== 5-Phosphoribosylamine ==

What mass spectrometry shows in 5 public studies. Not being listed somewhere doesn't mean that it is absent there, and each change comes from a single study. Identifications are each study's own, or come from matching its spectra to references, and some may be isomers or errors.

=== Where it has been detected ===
- liver (Mus musculus)	2 studies
- feces (Mus musculus)	1 study
- bone marrow-derived macrophages (Mus musculus)	1 study
- HY19636 cells (Mus musculus)	1 study
- spleen (Mus musculus)	1 study

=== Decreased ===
- DON vs untreated [HY19636 mouse pancreatic ductal adenocarcinoma cells]: 1.5× (n=3)
- DRP-104 vs untreated [HY19636 mouse pancreatic ductal adenocarcinoma cells]: 1.9× (n=3)
- HbbTh3/+ beta-thalassemia model vs wild type [spleen of aged C57BL/6 mice]: 3.1× (n=9)